## Nrd1 (Nardilysin, N-arginine dibasic convertase, NRD convertase 1), Mus musculus

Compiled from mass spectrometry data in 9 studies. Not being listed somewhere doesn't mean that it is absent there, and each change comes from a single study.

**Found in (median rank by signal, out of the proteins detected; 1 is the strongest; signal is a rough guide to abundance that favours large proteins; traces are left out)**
* anterior presomitic mesoderm; #650 of 7500 (1 study)
* somites; #660 of 7500 (1 study)
* reticulocytes; #350 of 2000 (1 study)
* posterior presomitic mesoderm; #730 of 7400 (1 study)
* KPK cells; #1100 of 3700 (1 study)
* olfactory bulb; #1000 of 2800 (1 study)
* lens fiber cells; #990 of 2300 (1 study)
* Th2 cells; #1800 of 7100 (1 study)
* AML12 cells; #1700 of 4100 (1 study)
* KP-1 cells; #1700 of 3600 (1 study)
* muscle; #2000 of 3500 (1 study)
* striatum; #3600 of 7800 (1 study)